SAUSA300_0173 (DUF4242 domain-containing protein) in Staphylococcus aureus

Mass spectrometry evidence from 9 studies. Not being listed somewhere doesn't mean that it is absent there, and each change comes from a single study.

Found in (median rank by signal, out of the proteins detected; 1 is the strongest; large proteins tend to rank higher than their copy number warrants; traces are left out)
* cultured cells — rank 350 of 1400 (7 studies, 84 to 460)

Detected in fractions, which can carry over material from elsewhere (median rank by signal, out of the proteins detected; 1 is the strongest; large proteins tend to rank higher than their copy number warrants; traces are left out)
* cultured cells, culture medium — rank 200 of 950 (2 studies, 110 to 290)

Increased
* 6 h vs 3 h of growth, in secreted proteins from Staphylococcus aureus USA300 LAC cultures grown in TSB: 1.6x (n=4)

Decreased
* xdrA mutant vs wild type, mid-exponential phase (5 h), in secreted proteins (TCA-precipitated culture supernatant) of Staphylococcus aureus USA300 LAC grown in TSB for 5 h: 2x (n=3)
* 6 µM L15 (5 h) vs DMSO, in Staphylococcus aureus USA300 Lac (JE2) cells: 2.5x (n=4)
* 16 h vs 3 h of growth, in cells of Staphylococcus aureus USA300 LAC grown in TSB: 2x (n=4)
* growth in milk vs growth on BHI, in Staphylococcus aureus JE2 (MRSA) cultures grown on agar: 2.1x (n=5)

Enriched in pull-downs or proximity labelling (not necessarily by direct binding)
* PL10 probe enrichment vs DMSO, in probe-labelled proteins enriched from live Staphylococcus aureus USA300 TnpdxS cells: 2.1x (n=3)